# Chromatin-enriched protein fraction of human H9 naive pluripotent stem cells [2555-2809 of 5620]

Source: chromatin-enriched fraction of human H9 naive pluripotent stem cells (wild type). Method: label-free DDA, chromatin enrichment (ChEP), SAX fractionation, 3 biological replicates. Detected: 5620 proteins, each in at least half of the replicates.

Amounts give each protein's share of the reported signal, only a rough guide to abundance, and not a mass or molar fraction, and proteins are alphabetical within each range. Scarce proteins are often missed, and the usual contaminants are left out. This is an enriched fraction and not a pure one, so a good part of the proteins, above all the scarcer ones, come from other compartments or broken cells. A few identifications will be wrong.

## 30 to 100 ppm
Protein AAR2 homolog (AAR2) [Q9Y312]; Abl interactor 1 (ABI1) [Q8IZP0]: usual location: cytoplasm and nucleus; Acyl-coenzyme A thioesterase 8 (ACOT8) [O14734]: usual location: peroxisome; Actin-related protein 5 (ACTR5) [Q9H9F9]: usual location: nucleus and cytoplasm; Actin-related protein 8 (ACTR8) [Q9H981]: usual location: nucleus and chromosome; Serine/threonine-protein phosphatase 6 regulatory ankyrin repeat subunit A (ANKRD28) [O15084]: usual location: nucleus and nucleoplasm; AP-3 complex subunit mu-1 (AP3M1) [Q9Y2T2]: usual location: Golgi and cytoplasmic vesicle membrane; DCC-interacting protein 13-alpha (APPL1) [Q9UKG1]: usual location: early endosome membrane and nucleus.
Rho guanine nucleotide exchange factor 2 (ARHGEF2) [Q92974]: usual location: cytoplasm and cytoskeleton; ADP-ribosylation factor-like protein 6-interacting protein 4 (ARL6IP4) [Q66PJ3]: usual location: nucleus and nucleolus; Activating signal cointegrator 1 complex subunit 1 (ASCC1) [Q8N9N2]: usual location: nucleus; Autophagy-related protein 16-1 (ATG16L1) [Q676U5]: usual location: cytoplasm and preautophagosomal structure membrane; Plasma membrane calcium-transporting ATPase 1 (ATP2B1) [P20020]: usual location: cell membrane and basolateral cell membrane; ATP synthase peripheral stalk subunit b, mitochondrial (ATP5PB) [P24539]: usual location: mitochondrion; V-type proton ATPase subunit d 1 (ATP6V0D1) [P61421]: usual location: membrane and lysosome; cDNA FLJ56828, highly similar to Adapter-relatedprotein complex 1 beta-1 subunit (B4DS79).
cDNA FLJ55728, highly similar to ADP-ribosylation factor GTPase-activating protein 3 (B7Z4Q0); Tyrosine-protein kinase BTK (BTK) [Q06187]: usual location: cytoplasm and cell membrane; Cullin-associated NEDD8-dissociated protein 2 (CAND2) [O75155]: usual location: nucleus; Cyclin-L2 (CCNL2) [Q96S94]: usual location: nucleus and nucleoplasm; CD9 antigen (CD9) [P21926]: usual location: cell membrane and membrane; Cell division cycle protein 23 homolog (CDC23) [Q9UJX2]; Cell division cycle-associated protein 2 (CDCA2) [Q69YH5]: usual location: nucleus; Cell division cycle-associated 7-like protein (CDCA7L) [Q96GN5]: usual location: cytoplasm and nucleus.
Centromere protein H (CENPH) [Q9H3R5]: usual location: nucleus and chromosome; Centrosomal protein of 44 kDa (CEP44) [Q9C0F1]: usual location: cytoplasm and cytoskeleton; Chromatin assembly factor 1 subunit B (CHAF1B) [Q13112]: usual location: nucleus and cytoplasm; Charged multivesicular body protein 1a (CHMP1A) [Q9HD42]: usual location: cytoplasm and endosome membrane; Cytosolic iron-sulfur assembly component 2B (CIAO2B) [Q9Y3D0]: usual location: nucleus and cytoplasm; Protein CIP2A (CIP2A) [Q8TCG1]: usual location: cytoplasm and chromosome; Cyclin-dependent kinases regulatory subunit 2 (CKS2) [P33552]; CCR4-NOT transcription complex subunit 11 (CNOT11) [Q9UKZ1]: usual location: cytoplasm and nucleus.
CCR4-NOT transcription complex subunit 3 (CNOT3) [O75175]: usual location: cytoplasm and nucleus; Conserved oligomeric Golgi complex subunit 1 (COG1) [Q8WTW3]: usual location: Golgi; COMM domain-containing protein 8 (COMMD8) [Q9NX08]: usual location: cytoplasm and nucleus; Cytochrome c oxidase subunit 6B1 (COX6B1) [P14854]: usual location: mitochondrion; Cytokine receptor-like factor 3 (CRLF3) [Q8IUI8]: usual location: cytoplasm; Tyrosine-protein kinase CSK (CSK) [P41240]: usual location: cytoplasm and cell membrane; CYFIP-related Rac1 interactor B (CYRIB) [Q9NUQ9]: usual location: membrane and mitochondrion; Dystroglycan 1 (DAG1) [Q14118]: usual location: secreted and extracellular space.
DDB1- and CUL4-associated factor 1 (DCAF1) [Q9Y4B6]: usual location: cytoplasm and nucleus; m7GpppX diphosphatase (DCPS) [Q96C86]: usual location: cytoplasm and nucleus; Dynactin subunit 4 (DCTN4) [Q9UJW0]: usual location: cytoplasm and cytoskeleton; DDRGK domain-containing protein 1 (DDRGK1) [Q96HY6]: usual location: endoplasmic reticulum; DEP domain-containing mTOR-interacting protein (DEPTOR) [Q8TB45]: usual location: lysosome; Deoxyribose-phosphate aldolase (DERA) [Q9Y315]: usual location: cytoplasm and cytoplasmic granule; DmX-like protein 1 (DMXL1) [Q9Y485]; DnaJ homolog subfamily C member 13 (DNAJC13) [O75165]: usual location: early endosome and early endosome membrane.
Dedicator of cytokinesis protein 7 (DOCK7) [Q96N67]: usual location: cell projection and axon; Developmental pluripotency-associated 5 protein (DPPA5) [A6NC42]: usual location: cytoplasm; Dual specificity protein phosphatase 16 (DUSP16) [Q9BY84]: usual location: cytoplasm and nucleus; Deoxyuridine 5'-triphosphate nucleotidohydrolase, mitochondrial (DUT) [P33316]: usual location: nucleus and mitochondrion; EH domain-containing protein 4 (EHD4) [Q9H223]: usual location: early endosome membrane and recycling endosome membrane; Translation initiation factor eIF2B subunit beta (EIF2B2) [P49770]: usual location: cytoplasm and cytosol; ER membrane protein complex subunit 3 (EMC3) [Q9P0I2]: usual location: endoplasmic reticulum; Endoplasmic reticulum membrane protein complex subunit 7 (EMC7) [Q9NPA0]: usual location: endoplasmic reticulum.
Exocyst complex component 2 (EXOC2) [Q96KP1]: usual location: midbody and midbody ring; Exocyst complex component 7 (EXOC7) [Q9UPT5]: usual location: cytoplasm and cytosol; Protein phosphatase EYA3 (EYA3) [Q99504]: usual location: cytoplasm and nucleus; Oxaloacetate tautomerase FAHD2A, mitochondrial (FAHD2A/FAHD2B) [Q96GK7]: usual location: mitochondrion; Constitutive coactivator of PPAR-gamma-like protein 1 (FAM120A) [Q9NZB2]: usual location: cytoplasm and cell membrane; Soluble lamin-associated protein of 75 kDa (FAM169A) [Q9Y6X4]: usual location: nucleus; Protein FAM98A (FAM98A) [Q8NCA5]; RNA 2'-O-methyltransferase FBLL1 (FBLL1) [A6NHQ2]: usual location: nucleus and nucleolus.
F-box only protein 21 (FBXO21) [O94952]; Four and a half LIM domains protein 3 (FHL3) [Q13643]: usual location: nucleus and cytoplasm; Mitochondrial fission 1 protein (FIS1) [Q9Y3D6]: usual location: mitochondrion and peroxisome; Protein flightless-1 homolog (FLII) [Q13045]: usual location: nucleus and cytoplasm; Uncharacterized protein (FLJ20643) [A0A024QZE9]; Protein farnesyltransferase/geranylgeranyltransferase type-1 subunit alpha (FNTA) [P49354]; Protein furry homolog-like (FRYL) [O94915]; 40S small subunit processome assembly factor 1 (FSAF1) [Q8NDD1]: usual location: chromosome and nucleus.
GA-binding protein alpha chain (GABPA) [Q06546]: usual location: nucleus; Galactokinase (GALK1) [P51570]; Guanidinoacetate N-methyltransferase (GAMT) [Q14353]; GTP cyclohydrolase 1 (GCH1) [P30793]: usual location: cytoplasm and nucleus; Mannose-1-phosphate guanylyltransferase regulatory subunit alpha (GMPPA) [Q96IJ6]: usual location: cytoplasm; Guanine nucleotide-binding protein subunit alpha-13 (GNA13) [Q14344]: usual location: cell membrane and melanosome; Guanine nucleotide-binding protein G(I)/G(S)/G(T) subunit beta-2 (GNB2) [P62879]: usual location: cytoplasm and perinuclear region; GON-4-like protein (GON4L) [Q3T8J9]: usual location: nucleus.
Golgi-associated PDZ and coiled-coil motif-containing protein (GOPC) [Q9HD26]: usual location: cytoplasm and Golgi; Glycerophosphocholine phosphodiesterase GPCPD1 (GPCPD1) [Q9NPB8]: usual location: cytoplasm and cytosol; Glutathione peroxidase 1 (GPX1) [P07203]: usual location: cytoplasm and mitochondrion; Glycogen synthase kinase-3 beta (GSK3B) [P49841]: usual location: cytoplasm and nucleus; General transcription factor IIH subunit 2-like protein (GTF2H2C) [Q6P1K8]: usual location: nucleus; HEAT repeat-containing protein 6 (HEATR6) [Q6AI08]; E3 ubiquitin-protein ligase HECTD3 (HECTD3) [Q5T447]: usual location: cytoplasm and perinuclear region; 3-hydroxyisobutyryl-CoA hydrolase, mitochondrial (HIBCH) [Q6NVY1]: usual location: mitochondrion.
Hydroxymethylglutaryl-CoA lyase, mitochondrial (HMGCL) [P35914]: usual location: mitochondrion and peroxisome; Hydroxymethylglutaryl-CoA synthase, cytoplasmic (HMGCS1) [Q01581]: usual location: cytoplasm; HMG domain-containing protein 4 (HMGXB4) [Q9UGU5]: usual location: nucleus; Heme oxygenase 1 (HMOX1) [P09601]: usual location: endoplasmic reticulum; Heme oxygenase 2 (HMOX2) [P30519]: usual location: microsome membrane and endoplasmic reticulum; BLOC-2 complex member HPS6 (HPS6) [Q86YV9]: usual location: microsome membrane and cytoplasm; Heat shock 70 kDa protein 4L (HSPA4L) [O95757]: usual location: cytoplasm and nucleus; Integrator complex subunit 11 (INTS11) [Q5TA45]: usual location: nucleus and cytoplasm.
Integrator complex subunit 6 (INTS6) [Q9UL03]: usual location: nucleus and chromosome; Ras GTPase-activating-like protein IQGAP3 (IQGAP3) [Q86VI3]; IST1 homolog (IST1) [P53990]: usual location: cytoplasmic vesicle and cytoplasm; Integrin beta-5 (ITGB5) [P18084]: usual location: cell membrane; Inositol-tetrakisphosphate 1-kinase (ITPK1) [Q13572]; Katanin p80 WD40 repeat-containing subunit B1 (KATNB1) [Q9BVA0]: usual location: cytoplasm and cytoskeleton; KIF-binding protein (KIFBP) [Q96EK5]: usual location: cytoplasm and cytoskeleton; Krueppel-like factor 4 (KLF4) [O43474]: usual location: nucleus and cytoplasm.
LINE-1 retrotransposable element ORF1 protein (L1RE1) [Q9UN81]: usual location: nucleus and nucleolus; Leucine--tRNA ligase, mitochondrial (LARS2) [Q15031]: usual location: mitochondrion; LIM domain-binding protein 1 (LDB1) [Q86U70]: usual location: nucleus; LIM and senescent cell antigen-like-containing domain protein 1 (LIMS1) [P48059]: usual location: cell junction and focal adhesion; Lipoma-preferred partner (LPP) [Q93052]: usual location: nucleus and cytoplasm; Ligand-dependent nuclear receptor-interacting factor 1 (LRIF1) [Q5T3J3]: usual location: chromosome and nucleus; U6 snRNA-associated Sm-like protein LSm8 (LSM8) [O95777]: usual location: nucleus; Dual specificity mitogen-activated protein kinase kinase 1 (MAP2K1) [Q02750]: usual location: cytoplasm and cytoskeleton.
Dual specificity mitogen-activated protein kinase kinase 4 (MAP2K4) [P45985]: usual location: cytoplasm and nucleus; MAP kinase-activated protein kinase 5 (MAPKAPK5) [Q8IW41]: usual location: cytoplasm and nucleus; Mediator of RNA polymerase II transcription subunit 28 (MED28) [Q9H204]: usual location: nucleus and cytoplasm; MAX gene-associated protein (MGA) [Q8IWI9]: usual location: nucleus; Protein MMS22-like (MMS22L) [Q6ZRQ5]: usual location: nucleus and chromosome; Protein MON2 homolog (MON2) [Q7Z3U7]: usual location: early endosome membrane; NEDD4-binding protein 2 (N4BP2) [Q86UW6]: usual location: cytoplasm; N-alpha-acetyltransferase 25, NatB auxiliary subunit (NAA25) [Q14CX7]: usual location: cytoplasm.
Homeobox protein NANOGP8 (NANOGP8) [Q6NSW7]: usual location: nucleus; Cytoplasmic protein NCK2 (NCK2) [O43639]: usual location: cytoplasm and endoplasmic reticulum; BOS complex subunit NCLN (NCLN) [Q969V3]: usual location: endoplasmic reticulum; Protein NDRG3 (NDRG3) [Q9UGV2]; NADH dehydrogenase [ubiquinone] 1 alpha subcomplex subunit 8 (NDUFA8) [P51970]: usual location: mitochondrion; NADH dehydrogenase [ubiquinone] iron-sulfur protein 3, mitochondrial (NDUFS3) [O75489]: usual location: mitochondrion; Negative elongation factor A (NELFA) [Q9H3P2]: usual location: nucleus; Ribosome quality control complex subunit NEMF (NEMF) [O60524]: usual location: cytoplasm and cytosol.
Nuclear factor related to kappa-B-binding protein (NFRKB) [Q6P4R8]: usual location: nucleus; Nuclear transcription factor Y subunit alpha (NFYA) [P23511]: usual location: nucleus; NHL repeat-containing protein 2 (NHLRC2) [Q8NBF2]: usual location: cytoplasm and cytosol; Nucleobindin-1 (NUCB1) [Q02818]: usual location: Golgi and cytoplasm; NudC domain-containing protein 1 (NUDCD1) [Q96RS6]: usual location: cytoplasm and nucleus; NudC domain-containing protein 3 (NUDCD3) [Q8IVD9]; Kinetochore protein Nuf2 (NUF2) [Q9BZD4]: usual location: nucleus and chromosome; Centriole and centriolar satellite protein OFD1 (OFD1) [O75665]: usual location: cytoplasm and cytoskeleton.
Ubiquitin thioesterase otulin (OTULIN) [Q96BN8]: usual location: cytoplasm; Partitioning defective 3 homolog (PARD3) [Q8TEW0]: usual location: cytoplasm and endomembrane system; Poly [ADP-ribose] polymerase 2 (PARP2) [Q9UGN5]: usual location: nucleus and chromosome; Phosphoenolpyruvate carboxykinase [GTP], mitochondrial (PCK2) [Q16822]: usual location: mitochondrion; Programmed cell death protein 7 (PDCD7) [Q8N8D1]: usual location: nucleus; Prefoldin subunit 4 (PFDN4) [Q9NQP4]: usual location: nucleus and cytoplasm; Polyhomeotic-like protein 1 (PHC1) [P78364]: usual location: nucleus; Lysine-specific demethylase PHF2 (PHF2) [O75151]: usual location: nucleus and nucleolus.
E3 SUMO-protein ligase PIAS4 (PIAS4) [Q8N2W9]: usual location: nucleus and pml body; DNA polymerase delta subunit 3 (POLD3) [Q15054]: usual location: cytoplasm and nucleus; DNA-directed RNA polymerase III subunit RPC4 (POLR3D) [P05423]: usual location: nucleus; Periphilin-1 (PPHLN1) [Q8NEY8]: usual location: nucleus and cytoplasm; Protein phosphatase 1F (PPM1F) [P49593]; Serine/threonine-protein phosphatase 4 regulatory subunit 1 (PPP4R1) [Q8TF05]; Interferon-inducible double-stranded RNA-dependent protein kinase activator A (PRKRA) [O75569]: usual location: cytoplasm and perinuclear region; Proteasome activator complex subunit 1 (PSME1) [Q06323].
Pentatricopeptide repeat-containing protein 1, mitochondrial (PTCD1) [O75127]: usual location: mitochondrion; Receptor-type tyrosine-protein phosphatase F (PTPRF) [P10586]: usual location: membrane; Ras-related protein Rab-35 (RAB35) [Q15286]: usual location: cell membrane and membrane; Ras-related protein Rab-3B (RAB3B) [P20337]: usual location: cell membrane and Golgi; Rab3 GTPase-activating protein catalytic subunit (RAB3GAP1) [Q15042]: usual location: cytoplasm and endoplasmic reticulum; Ankycorbin (RAI14) [Q9P0K7]: usual location: cytoplasm and cytoskeleton; Serine hydrolase RBBP9 (RBBP9) [O75884]; RNA-binding protein 47 (RBM47) [A0AV96]: usual location: nucleus and cytoplasm.
RNA-binding protein with multiple splicing (RBPMS) [Q93062]: usual location: nucleus and cytoplasm; Reticulocalbin-2 (RCN2) [Q14257]: usual location: endoplasmic reticulum; RAB11-binding protein RELCH (RELCH) [Q9P260]: usual location: recycling endosome and Golgi; Mitochondrial Rho GTPase 2 (RHOT2) [Q8IXI1]: usual location: mitochondrion; Ribosomal oxygenase 1 (RIOX1) [Q9H6W3]: usual location: nucleus and nucleolus; Ribosomal oxygenase 2 (RIOX2) [Q8IUF8]: usual location: nucleus and nucleolus; RecQ-mediated genome instability protein 1 (RMI1) [Q9H9A7]: usual location: nucleus; RING finger protein 214 (RNF214) [Q8ND24].
E3 ubiquitin-protein ligase BRE1B (RNF40) [O75150]: usual location: nucleus; mRNA-capping enzyme (RNGTT) [O60942]: usual location: nucleus; Rho-associated protein kinase 2 (ROCK2) [O75116]: usual location: cytoplasm and cell membrane; Ribosome production factor 1 (RPF1) [Q9H9Y2]: usual location: nucleus and nucleolus; Active regulator of SIRT1 (RPS19BP1) [Q86WX3]: usual location: nucleus and nucleolus; Small ribosomal subunit protein eS21 (RPS21) [P63220]: usual location: cytoplasm and cytosol; Histone deacetylase complex subunit SAP130 (SAP130) [Q9H0E3]: usual location: nucleus; Stearoyl-CoA desaturase (SCD) [O00767]: usual location: endoplasmic reticulum.
Signal peptidase complex catalytic subunit SEC11A (SEC11A) [P67812]: usual location: endoplasmic reticulum; Protein transport protein Sec24D (SEC24D) [O94855]: usual location: cytoplasmic vesicle and copii-coated vesicle membrane; Selenide, water dikinase 2 (SEPHS2) [Q99611]; Spindle and kinetochore-associated protein 2 (SKA2) [Q8WVK7]: usual location: cytoplasm and cytoskeleton; Spindle and kinetochore-associated protein 3 (SKA3) [Q8IX90]: usual location: cytoplasm and cytoskeleton; Structural maintenance of chromosomes protein 5 (SMC5) [Q8IY18]: usual location: nucleus and chromosome; Structural maintenance of chromosomes protein 6 (SMC6) [Q96SB8]: usual location: nucleus and chromosome; Synaptosomal-associated protein 29 (SNAP29) [O95721]: usual location: cytoplasm and Golgi.
SNARE-associated protein Snapin (SNAPIN) [O95295]: usual location: membrane and cytoplasm; U4/U6.U5 small nuclear ribonucleoprotein 27 kDa protein (SNRNP27) [Q8WVK2]: usual location: nucleus; Sorting nexin-18 (SNX18) [Q96RF0]: usual location: endomembrane system and endosome membrane; Sorting nexin-27 (SNX27) [Q96L92]: usual location: early endosome membrane and cytoplasm; Sorting nexin-4 (SNX4) [O95219]: usual location: early endosome membrane; Superoxide dismutase [Mn], mitochondrial (SOD2) [P04179]: usual location: mitochondrion; Transcription factor Sp1 (SP1) [P08047]: usual location: nucleus and cytoplasm; C-Jun-amino-terminal kinase-interacting protein 4 (SPAG9) [O60271]: usual location: cytoplasm and perinuclear region.
Signal peptidase complex subunit 1 (SPCS1) [Q9Y6A9]: usual location: endoplasmic reticulum; Signal recognition particle receptor subunit beta (SRPRB) [Q9Y5M8]: usual location: endoplasmic reticulum; Protein SSXT (SS18) [Q15532]: usual location: nucleus; Signal transducing adapter molecule 2 (STAM2) [O75886]: usual location: cytoplasm and early endosome membrane; Striatin-interacting protein 1 (STRIP1) [Q5VSL9]: usual location: cytoplasm; Striatin-3 (STRN3) [Q13033]: usual location: cytoplasm and membrane; Syntaxin-7 (STX7) [O15400]: usual location: early endosome membrane; Succinate--CoA ligase [GDP-forming] subunit beta, mitochondrial (SUCLG2) [Q96I99]: usual location: mitochondrion.
Pre-mRNA-splicing factor SYF2 (SYF2) [O95926]: usual location: nucleus; TGF-beta-activated kinase 1 and MAP3K7-binding protein 1 (TAB1) [Q15750]: usual location: cytoplasm and cytosol; TAF6-like RNA polymerase II p300/CBP-associated factor-associated factor 65 kDa subunit 6L (TAF6L) [Q9Y6J9]: usual location: nucleus; Tubulin-specific chaperone C (TBCC) [Q15814]: usual location: cytoplasm; TATA-box-binding protein (TBP/TBPL2) [P20226]: usual location: nucleus; Terminal nucleotidyltransferase 4B (TENT4B) [Q8NDF8]: usual location: nucleus and nucleolus; Methylcytosine dioxygenase TET1 (TET1) [Q8NFU7]: usual location: nucleus and chromosome; Transcription factor A, mitochondrial (TFAM) [Q00059]: usual location: mitochondrion.
Transcription factor CP2-like protein 1 (TFCP2L1) [Q9NZI6]: usual location: nucleus; Protein TFG (TFG) [Q92734]: usual location: endoplasmic reticulum; Thymocyte nuclear protein 1 (THYN1) [Q9P016]: usual location: nucleus; Transducin-like enhancer protein 3 (TLE3) [Q04726]: usual location: nucleus; Transmembrane 9 superfamily member 3 (TM9SF3) [Q9HD45]: usual location: membrane; Calcium load-activated calcium channel (TMCO1) [Q9UM00]: usual location: endoplasmic reticulum and Golgi; Transmembrane emp24 domain-containing protein 5 (TMED5) [Q9Y3A6]: usual location: endoplasmic reticulum and Golgi; Thioredoxin-related transmembrane protein 1 (TMX1) [Q9H3N1]: usual location: endoplasmic reticulum and mitochondrion.
Mitochondrial import receptor subunit TOM22 homolog (TOMM22) [Q9NS69]: usual location: mitochondrion; Tropomyosin beta chain (TPM2) [P07951]: usual location: cytoplasm and cytoskeleton; TNF receptor-associated factor 6 (TRAF6) [Q9Y4K3]: usual location: cytoplasm and cell cortex; Tripartite motif-containing protein 26 (TRIM26) [Q12899]: usual location: cytoplasm and nucleus; Thyroid receptor-interacting protein 6 (TRIP6) [Q15654]: usual location: cytoplasm and cytoskeleton; Translin (TSN) [Q15631]: usual location: cytoplasm and nucleus; Dual specificity protein kinase TTK (TTK) [P33981]; Gamma-tubulin complex component 2 (TUBGCP2) [Q9BSJ2]: usual location: cytoplasm and cytoskeleton.
Thioredoxin domain-containing protein 9 (TXNDC9) [O14530]: usual location: cytoplasm and nucleus; Ubiquitin-associated domain-containing protein 1 (UBAC1) [Q9BSL1]: usual location: cytoplasm; Ubiquitin-associated domain-containing protein 2 (UBAC2) [Q8NBM4]: usual location: endoplasmic reticulum; Ubiquitin-conjugating enzyme E2 T (UBE2T) [Q9NPD8]: usual location: nucleus; Ubiquitin-conjugating enzyme E2 Z (UBE2Z) [Q9H832]: usual location: cytoplasm and nucleus; Upstream-binding protein 1 (UBP1) [Q9NZI7]: usual location: nucleus; E3 ubiquitin-protein ligase UBR2 (UBR2) [Q8IWV8]: usual location: nucleus and chromosome; E3 ubiquitin-protein ligase UBR3 (UBR3) [Q6ZT12]: usual location: membrane.
UBX domain-containing protein 4 (UBXN4) [Q92575]: usual location: endoplasmic reticulum and nucleus; Ufm1-specific protease 2 (UFSP2) [Q9NUQ7]: usual location: endoplasmic reticulum and cytoplasm; Ubiquitin carboxyl-terminal hydrolase 10 (USP10) [Q14694]: usual location: cytoplasm and nucleus; Ubiquitin carboxyl-terminal hydrolase 13 (USP13) [Q92995]: usual location: cytoplasm; Ubiquitin carboxyl-terminal hydrolase 15 (USP15) [Q9Y4E8]: usual location: cytoplasm and nucleus; Intermembrane lipid transfer protein VPS13D (VPS13D) [Q5THJ4]; Vacuolar protein sorting-associated protein 18 homolog (VPS18) [Q9P253]: usual location: late endosome membrane and lysosome; Vacuolar protein sorting-associated protein 33B (VPS33B) [Q9H267]: usual location: late endosome membrane and lysosome.
Vacuolar protein sorting-associated protein 37B (VPS37B) [Q9H9H4]: usual location: late endosome membrane; Vacuolar protein sorting-associated protein 53 homolog (VPS53) [Q5VIR6]: usual location: Golgi and endosome membrane; DNA repair protein XRCC4 (XRCC4) [Q13426]: usual location: nucleus and chromosome; YTH domain-containing family protein 1 (YTHDF1) [Q9BYJ9]: usual location: cytoplasm and p-body; Transcriptional repressor protein YY1 (YY1) [P25490]: usual location: nucleus; Zinc finger and BTB domain-containing protein 21 (ZBTB21) [Q9ULJ3]: usual location: nucleus; Protein archease (ZBTB8OS) [Q8IWT0]; Zinc finger CCCH domain-containing protein 8 (ZC3H8) [Q8N5P1]: usual location: nucleus.
Zinc finger protein-like 1 (ZFPL1) [O95159]: usual location: Golgi; Zinc finger matrin-type protein 2 (ZMAT2) [Q96NC0]: usual location: nucleus; Zinc finger protein 292 (ZNF292) [O60281]: usual location: nucleus; E3 SUMO-protein ligase ZNF451 (ZNF451) [Q9Y4E5]: usual location: nucleus and pml body; E3 ubiquitin-protein ligase ZNF598 (ZNF598) [Q86UK7]: usual location: cytoplasm and cytosol; Zinc finger protein 687 (ZNF687) [Q8N1G0]: usual location: cytoplasm and nucleus; Protein zwilch homolog (ZWILCH) [Q9H900]: usual location: chromosome and centromere.